Canis lupus Leucine rich repeat containing 59 (LRRC59) [F1Q3G5]

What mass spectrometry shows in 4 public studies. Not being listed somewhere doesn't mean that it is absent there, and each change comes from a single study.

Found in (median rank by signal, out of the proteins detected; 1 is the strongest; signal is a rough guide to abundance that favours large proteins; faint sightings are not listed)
- MDCK cells (Canis lupus familiaris with Influenza A virus)  #200 of 1300 (1 study)
- SI-6 cells (Canis lupus familiaris with Influenza A virus)  #230 of 1300 (1 study)
- endothelial colony-forming cells  #680 of 7200 (1 study)
- mammary tumor  #540 of 2000 (1 study)

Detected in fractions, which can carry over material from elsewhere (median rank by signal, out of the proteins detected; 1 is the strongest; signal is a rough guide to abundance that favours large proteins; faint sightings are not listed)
- jejunum, mucus  #480 of 3500 (1 study)
- duodenum, mucus  #520 of 3300 (1 study)
- distal colon, mucus  #700 of 3600 (1 study)
- ileum, mucus  #700 of 3100 (1 study)
- proximal colon, mucus  #760 of 3200 (1 study)